Title: Protein content of cultured bovine endometrial epithelial cells (rows 1–280 of 1684)

Epithelial cells lining the cow uterus were grown in culture and analysed as whole cells. They served as the control cells in a study testing whether messenger RNA for DPPA3, a gene active in early embryos and carried in embryo-derived extracellular vesicles, changes the endometrium's gene expression when introduced into these cells. The endometrial epithelium is the first maternal tissue to receive signals from the embryo around the time of pregnancy recognition.

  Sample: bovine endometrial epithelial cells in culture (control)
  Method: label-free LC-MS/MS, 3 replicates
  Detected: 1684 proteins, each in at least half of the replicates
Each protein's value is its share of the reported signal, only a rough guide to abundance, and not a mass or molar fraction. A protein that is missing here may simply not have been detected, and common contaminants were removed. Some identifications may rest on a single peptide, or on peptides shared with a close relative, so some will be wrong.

1. Actin, cytoplasmic 1 (ACTB); 94000 ppm
2. Keratin, type II cytoskeletal 8 (KRT8); 80000 ppm
3. Keratin 18 (KRT18); 40000 ppm
4. Myosin heavy chain 9 (MYH9); 19000 ppm
5. AHNAK nucleoprotein (AHNAK); 18000 ppm
6. Keratin, type I cytoskeletal 19 (KRT19); 16000 ppm
7. Annexin A2 (ANXA2); 15000 ppm
8. Filamin B (FLNB); 13000 ppm
9. Vimentin (VIM); 13000 ppm
10. Elongation factor 1-alpha 1 (EEF1A1); 13000 ppm
11. 2-phospho-D-glycerate hydro-lyase (ENO1); 12000 ppm
12. Glyceraldehyde-3-phosphate dehydrogenase (GAPDH); 12000 ppm
13. Myosin-10 (MYH10); 11000 ppm
14. Pyruvate kinase (PKM2); 11000 ppm
15. Histone H4 (LOC132344729); 10000 ppm
16. Filamin A (FLNA); 8600 ppm
17. Palladin, cytoskeletal associated protein (PALLD); 8400 ppm
18. Moesin (MSN); 8300 ppm
19. Transgelin-2 (TAGLN2); 8100 ppm
20. Histone H2A type 2-C (H2AC20); 7900 ppm
21. Histone H2B (H2BC18); 7600 ppm
22. Tubulin beta-4B chain (TUBB4B); 7200 ppm
23. Elongation factor 2 (EEF2); 7000 ppm
24. Alpha-actinin-4 (ACTN4); 6600 ppm
25. Lamin A/C (LMNA); 6600 ppm
26. Endoplasmic reticulum chaperone BiP (HSPA5); 6100 ppm
27. DEAD box protein 5 (DDX5); 5800 ppm
28. Peroxiredoxin-1 (PRDX1); 5400 ppm
29. Heat shock cognate 71 kDa protein (HSPA8); 5400 ppm
30. Thymosin beta (TMSB4X); 5100 ppm
31. Ribonuclease inhibitor (RNH1); 4800 ppm
32. Tropomyosin 4 (TPM4); 4800 ppm
33. Tubulin alpha chain (TUBA4A); 4700 ppm
34. Protein disulfide-isomerase (PDIA3); 4500 ppm
35. Transgelin (TAGLN); 4500 ppm
36. Major vault protein (MVP); 4400 ppm
37. Fructose-bisphosphate aldolase (ALDOA); 4300 ppm
38. Plectin (PLEC); 4200 ppm
39. Metavinculin (VCL); 4200 ppm
40. Heat shock protein HSP 90-beta (HSP90AB1); 4200 ppm
41. Protein disulfide-isomerase (P4HB); 4200 ppm
42. Endoplasmin (HSP90B1); 3900 ppm
43. Annexin A1 (ANXA1); 3800 ppm
44. Serpin H1 (SERPINH1); 3600 ppm
45. Ezrin (EZR); 3500 ppm
46. Alpha-actinin-1 (ACTN1); 3500 ppm
47. 14-3-3 protein epsilon (YWHAE); 3400 ppm
48. Talin 1 (TLN1); 3400 ppm
49. Heat shock 27 kDa protein (HSPB1); 3300 ppm
50. Cofilin, non-muscle isoform (CFL1); 3300 ppm
51. Calmodulin (CALM); 3200 ppm
52. Calreticulin (CALR); 3100 ppm
53. ATP synthase subunit alpha (ATP5F1A); 3100 ppm
54. Myosin light polypeptide 6 (MYL6); 3000 ppm
55. Peptidyl-prolyl cis-trans isomerase (Q861V5); 3000 ppm
56. Actin, alpha skeletal muscle (ACTA1); 3000 ppm
57. Small ribosomal subunit protein eS1 (RPS3A); 2900 ppm
58. TKT protein (TKT); 2800 ppm
59. ATP synthase F(1) complex catalytic subunit beta, mitochondrial (ATP5F1B); 2800 ppm
60. Galectin-1 (LGALS1); 2800 ppm
61. Histone H3 (LOC781224); 2700 ppm
62. Profilin-1 (PFN1); 2700 ppm
63. Triosephosphate isomerase (TPI1); 2700 ppm
64. Stress-70 protein, mitochondrial (HSPA9); 2700 ppm
65. 60 kDa chaperonin (HSPD1); 2700 ppm
66. L-lactate dehydrogenase A chain (LDHA); 2500 ppm
67. Heterogeneous nuclear ribonucleoproteins A2/B1 (HNRNPA2B1); 2400 ppm
68. Chloride intracellular channel protein 4 (CLIC4); 2400 ppm
69. Non-muscle caldesmon (CALD1); 2400 ppm
70. Heat shock protein HSP 90-alpha (HSP90AA1); 2400 ppm
71. Clathrin heavy chain (CLTC); 2300 ppm
72. Phosphoglycerate kinase 1 (PGK1); 2200 ppm
73. Heat shock 70 kDa protein 1B (HSPA1B); 2200 ppm
74. Ubiquitin carboxyl-terminal hydrolase (UCHL1); 2200 ppm
75. Elongation factor 1-gamma (EEF1G); 2200 ppm
76. Histone H1.3 (H1-3); 2100 ppm
77. Helix-destabilizing protein (LOC100848353); 2100 ppm
78. 15S Mg(2+)-ATPase p97 subunit (VCP); 2100 ppm
79. Malate dehydrogenase, mitochondrial (MDH2); 2100 ppm
80. Peroxiredoxin-6 (PRDX6); 2100 ppm
81. Myosin regulatory light polypeptide 9 (MYL9); 2000 ppm
82. Phosphoglycerate mutase 1 (PGAM1); 2000 ppm
83. Peptidyl-prolyl cis-trans isomerase B (PPIB); 2000 ppm
84. Microtubule-associated protein (MAP4); 2000 ppm
85. C3-beta-c (C3); 2000 ppm
86. Collagen alpha-1(III) chain (COL3A1); 1900 ppm
87. Tyrosine--tRNA ligase (YARS1); 1900 ppm
88. Nucleophosmin (NPM1); 1900 ppm
89. ADP/ATP translocase (SLC25A5); 1800 ppm
90. Nucleolin (NCL); 1800 ppm
91. Tubulin alpha-1C chain (TUBA1C); 1700 ppm
92. 14-3-3 protein zeta/delta (YWHAZ); 1700 ppm
93. Cytoskeleton associated protein 4 (CKAP4); 1700 ppm
94. Isocitrate dehydrogenase (IDH3A); 1700 ppm
95. T-complex protein 1 subunit delta (CCT4); 1700 ppm
96. Stress-induced-phosphoprotein 1 (STIP1); 1700 ppm
97. Heterogeneous nuclear ribonucleoprotein K (HNRNPK); 1700 ppm
98. Glycogen phosphorylase, liver form (PYGL); 1600 ppm
99. Glutathione S-transferase P (GSTP1); 1600 ppm
100. Heteroous nuclear ribonucleoprotein M (HNRNPM); 1600 ppm
101. Eukaryotic initiation factor 4A-I (EIF4A1); 1600 ppm
102. Cysteine-rich protein 1 (CRIP1); 1500 ppm
103. Tropomyosin alpha-1 chain (TPM1); 1500 ppm
104. Fascin (FSCN1); 1500 ppm
105. Filamin C (FLNC); 1500 ppm
106. T-complex protein 1 subunit theta (CCT8); 1500 ppm
107. Large ribosomal subunit protein uL10 (RPLP0); 1500 ppm
108. 14-3-3 protein theta (YWHAQ); 1500 ppm
109. Collagen alpha-1(I) chain (COL1A1); 1500 ppm
110. Sulfotransferase 1A1 (SULT1A1); 1400 ppm
111. Ribosome binding protein 1 (RRBP1); 1400 ppm
112. IQ motif containing GTPase activating protein 1 (IQGAP1); 1400 ppm
113. Heteroous nuclear ribonucleoprotein A3 (HNRNPA3); 1400 ppm
114. RNA-binding motif protein, X chromosome (RBMX); 1400 ppm
115. Actin-depolymerizing factor (DSTN); 1300 ppm
116. Large ribosomal subunit protein eL6 (RPL6); 1300 ppm
117. Annexin (ANXA5); 1300 ppm
118. Transaldolase (TALDO1); 1300 ppm
119. Galectin (LGALS3); 1300 ppm
120. Tubulin beta-5 chain (TUBB5); 1300 ppm
121. Protein S100 (S100A11); 1200 ppm
122. Large ribosomal subunit protein eL8 (RPL7A); 1200 ppm
123. Collagen type V alpha 1 chain (COL5A1); 1200 ppm
124. Small ribosomal subunit protein uS13 (RPS18); 1200 ppm
125. Collagen alpha-2(I) chain (COL1A2); 1200 ppm
126. Aldehyde dehydrogenase, mitochondrial (ALDH2); 1200 ppm
127. Peroxiredoxin-2 (PRDX2); 1200 ppm
128. Podocalyxin (PODXL); 1200 ppm
129. Small ribosomal subunit protein eS4 (RPS4); 1200 ppm
130. 6-phosphogluconate dehydrogenase, decarboxylating (PGD); 1200 ppm
131. Mitochondrial trifunctional protein, beta subunit (HADHB); 1200 ppm
132. Keratin, type II cytoskeletal 7 (KRT7); 1200 ppm
133. Elongation factor 1-delta (EEF1D); 1200 ppm
134. Calponin-2 (CNN2); 1100 ppm
135. Small ribosomal subunit protein eS12 (RPS12); 1100 ppm
136. Annexin (ANXA6); 1100 ppm
137. Karyopherin subunit beta 1 (KPNB1); 1100 ppm
138. 40S ribosomal protein SA (RPSA); 1100 ppm
139. Small ribosomal subunit protein uS3 (RPS3); 1100 ppm
140. Annexin A4 (ANXA4); 1100 ppm
141. G protein nucleolar 1 (putative) (GNL1); 1100 ppm
142. T-complex protein 1 subunit gamma (CCT3); 1100 ppm
143. Staphylococcal nuclease domain-containing protein 1 (SND1); 1100 ppm
144. LIM domain 7 (LMO7); 1100 ppm
145. L-lactate dehydrogenase (LDHB); 1000 ppm
146. Small ribosomal subunit protein uS4 (RPS9); 1000 ppm
147. Large ribosomal subunit protein uL4 (RPL4); 1000 ppm
148. Enoyl-CoA hydratase (HADHA); 1000 ppm
149. Adenosylhomocysteinase (AHCY); 1000 ppm
150. WD repeat-containing protein 1 (WDR1); 1000 ppm
151. CCT-alpha (TCP1); 1000 ppm
152. LIM and SH3 domain protein 1 (LASP1); 1000 ppm
153. Spectrin beta chain (SPTBN1); 1000 ppm
154. Large ribosomal subunit protein eL15 (RPL15); 1000 ppm
155. Actin-related protein 3 (ACTR3); 1000 ppm
156. Small ribosomal subunit protein uS7 (RPS5); 1000 ppm
157. Heterogeneous nuclear ribonucleoprotein U (HNRNPU); 990 ppm
158. PDZ and LIM domain 1 (PDLIM1); 990 ppm
159. Annexin A8 (ANXA8); 990 ppm
160. Cathepsin D (CTSD); 990 ppm
161. Fibronectin (FN1); 980 ppm
162. Large ribosomal subunit protein uL16 (RPL10); 980 ppm
163. Glucose-6-phosphate isomerase (GPI); 980 ppm
164. Small ribosomal subunit protein uS10 (RPS20); 970 ppm
165. 40S ribosomal protein S2 (RPS2); 970 ppm
166. ADP-ribosylation factor 4 (ARF4); 970 ppm
167. Sodium/potassium-transporting ATPase subunit alpha (ATP1A1); 960 ppm
168. Protein disulfide-isomerase A4 (PDIA4); 960 ppm
169. Dynein cytoplasmic 1 heavy chain 1 (DYNC1H1); 950 ppm
170. Very long-chain specific acyl-CoA dehydrogenase, mitochondrial (ACADVL); 930 ppm
171. Parkinson disease protein 7 homolog (PARK7); 920 ppm
172. Calnexin (CANX); 900 ppm
173. Large ribosomal subunit protein uL1 (RPL10A); 890 ppm
174. Large ribosomal subunit protein uL30 (RPL7); 880 ppm
175. Alpha(B)-crystallin (CRYAB); 880 ppm
176. Carboxypeptidase D (CPD); 880 ppm
177. Calpain small subunit 1 (CAPNS1); 870 ppm
178. High density lipoprotein binding protein (HDLBP); 870 ppm
179. Epiplakin 1 (EPPK1); 870 ppm
180. Clathrin light chain A (CLTA); 870 ppm
181. Superoxide dismutase [Cu-Zn] (SOD1); 860 ppm
182. Poly(rC)-binding protein 1 (PCBP1); 860 ppm
183. Large ribosomal subunit protein P2 (RPLP2); 850 ppm
184. Similar to ribosomal protein L26 (Q862N4); 830 ppm
185. 40S ribosomal protein S25 (A0A3Q1MTI8); 830 ppm
186. Ribosomal protein L3 (Rpl3); 830 ppm
187. Aldo-keto reductase family 1 member A1 (AKR1A1); 830 ppm
188. Na(+)/H(+) exchange regulatory cofactor NHE-RF1 (NHERF1); 830 ppm
189. Actin, cytoplasmic 2 (ACTG1); 820 ppm
190. T-complex protein 1 subunit beta (CCT2); 820 ppm
191. Eukaryotic translation initiation factor 5A-1 (EIF5A); 820 ppm
192. Aspartate aminotransferase, mitochondrial (GOT2); 820 ppm
193. Ras-related C3 botulinum toxin substrate 1 (RAC1); 810 ppm
194. 60S ribosomal protein L5 (RPL5); 810 ppm
195. Large ribosomal subunit protein eL14 (RPL14); 810 ppm
196. Rab GDP dissociation inhibitor beta (GDI2); 810 ppm
197. THO complex subunit 4 (ALYREF); 800 ppm
198. Small ribosomal subunit protein RACK1 (RACK1); 790 ppm
199. ATP synthase F(0) complex subunit e, mitochondrial (ATP5ME); 790 ppm
200. Protein disulfide-isomerase A6 (PDIA6); 780 ppm
201. Galactose mutarotase (GALM); 780 ppm
202. T-complex protein 1 subunit eta (CCT7); 770 ppm
203. AP-2 complex subunit alpha (AP2A1); 770 ppm
204. Zyxin (ZYX); 770 ppm
205. Programmed cell death 10 (PDCD10); 770 ppm
206. 40S ribosomal protein S8 (RPS8); 770 ppm
207. Large ribosomal subunit protein uL14 (RPL23); 770 ppm
208. Small ribosomal subunit protein uS8 (RPS15A); 750 ppm
209. Large ribosomal subunit protein uL2 (RPL8); 740 ppm
210. Adenylyl cyclase-associated protein 1 (CAP1); 730 ppm
211. Coatomer subunit delta (ARCN1); 730 ppm
212. Prosaposin (PSAP); 720 ppm
213. Calponin-1 (CNN1); 720 ppm
214. Caveolae associated protein 1 (CAVIN1); 720 ppm
215. Uncharacterized protein (A0A3Q1LFQ2); 710 ppm
216. GTP-binding nuclear protein Ran (RAN); 710 ppm
217. Polypyrimidine tract-binding protein 1 (PTBP1); 710 ppm
218. 14-3-3 protein beta/alpha (YWHAB); 700 ppm
219. Small ribosomal subunit protein uS9 (RPS16); 700 ppm
220. Elongation factor Tu, mitochondrial (TUFM); 700 ppm
221. Septin-2 (SEPTIN2); 700 ppm
222. Ribosomal_L23eN domain-containing protein (RPL23A); 690 ppm
223. Small ribosomal subunit protein uS17 (RPS11); 690 ppm
224. Spectrin alpha, non-erythrocytic 1 (SPTAN1); 690 ppm
225. SYNCRIP protein (SYNCRIP); 690 ppm
226. Large ribosomal subunit protein uL11 (RPL12); 680 ppm
227. NADH-cytochrome b5 reductase (CYB5R3); 670 ppm
228. Alpha-galactosidase (NAGA); 660 ppm
229. Transforming protein RhoA (RHOA); 650 ppm
230. Ubiquitin-activating enzyme E1 (UBA1); 650 ppm
231. Cystatin-B (CSTB); 650 ppm
232. RAB1A, member RAS oncogene family (RAB1A); 650 ppm
233. Interleukin-18 (IL18); 630 ppm
234. Dolichyl-diphosphooligosaccharide--protein glycosyltransferase subunit 1 (RPN1); 630 ppm
235. Aldo-keto reductase family 1 member B1 (AKR1B1); 630 ppm
236. Ribosomal protein S14 (RPS14); 630 ppm
237. Ribosomal protein L18 (RPL18); 620 ppm
238. Thioredoxin domain containing 5 (TXNDC5); 620 ppm
239. Protein S100-A2 (S100A2); 620 ppm
240. Glutamate dehydrogenase (NAD(P)(+)) (GLUD1); 620 ppm
241. Bifunctional purine biosynthesis protein ATIC (ATIC); 620 ppm
242. Hypoxia up-regulated 1 (HYOU1); 610 ppm
243. Acyl-CoA-binding protein (DBI); 610 ppm
244. Reticulocalbin 1 (RCN1); 610 ppm
245. F-actin-capping protein subunit beta (CAPZB); 600 ppm
246. Ubiquitin-conjugating enzyme E2 N (UBE2N); 600 ppm
247. DPYSL3 protein (DPYSL3); 600 ppm
248. Calpain-2 catalytic subunit (CAPN2); 600 ppm
249. CCT-epsilon (CCT5); 590 ppm
250. Malate dehydrogenase, cytoplasmic (MDH1); 580 ppm
251. Neuronal membrane glycoprotein M6-a (GPM6A); 580 ppm
252. 10 kDa heat shock protein, mitochondrial (HSPE1); 580 ppm
253. Heteroous nuclear ribonucleoprotein H1 (HNRNPH1); 580 ppm
254. Non-selective voltage-gated ion channel VDAC2 (VDAC2); 570 ppm
255. Small ribosomal subunit protein uS15 (RPS13); 570 ppm
256. Coatomer subunit alpha (COPA); 570 ppm
257. ATP binding cassette subfamily A member 16 (LOC786628); 570 ppm
258. Succinate dehydrogenase [ubiquinone] flavoprotein subunit, mitochondrial (SDHA); 570 ppm
259. 14-3-3 protein gamma (YWHAG); 560 ppm
260. Chloride intracellular channel protein 1 (CLIC1); 560 ppm
261. Proteasome (Prosome, macropain) activator subunit 1 (PA28 alpha) (PSME1); 560 ppm
262. Small ribosomal subunit protein eS7 (RPS7); 560 ppm
263. RNA helicase (DDX17); 560 ppm
264. Vesicle amine transport 1 (VAT1); 550 ppm
265. Prohibitin 1 (PHB1); 540 ppm
266. 60S ribosomal protein L13 (RPL13); 540 ppm
267. Large ribosomal subunit protein uL6 (RPL9); 540 ppm
268. Large ribosomal subunit protein eL20 (RPL18A); 540 ppm
269. Actin-related protein 2/3 complex subunit 2 (ARPC2); 530 ppm
270. Large ribosomal subunit protein eL27 (RPL27); 530 ppm
271. V-set immunoregulatory receptor (VSIR); 530 ppm
272. Flavin reductase (NADPH) (BLVRB); 530 ppm
273. Interleukin enhancer binding factor 3 (ILF3); 530 ppm
274. Translationally-controlled tumor protein (TPT1); 520 ppm
275. LIM domain and actin binding 1 (LIMA1); 520 ppm
276. Serine/threonine-protein phosphatase 2A 65 kDa regulatory subunit A alpha isoform (PPP2R1A); 520 ppm
277. AP-2 complex subunit beta (AP2B1); 520 ppm
278. Large ribosomal subunit protein eL24 (RPL24); 520 ppm
279. Monocarboxylate transporter 1 (SLC16A1); 510 ppm
280. Caveolae-associated protein 3 (CAVIN3); 510 ppm

Cytoplasmic actin and the simple-epithelium keratins 8, 18 and 19 lead the list, consistent with a luminal or glandular epithelial origin. Vimentin and transgelin also rank high, which is common in epithelial cells adapted to culture but may also reflect some stromal cells. Cytoskeletal and actomyosin proteins such as non-muscle myosins, filamins, AHNAK and annexin A2 dominate the remainder of the top.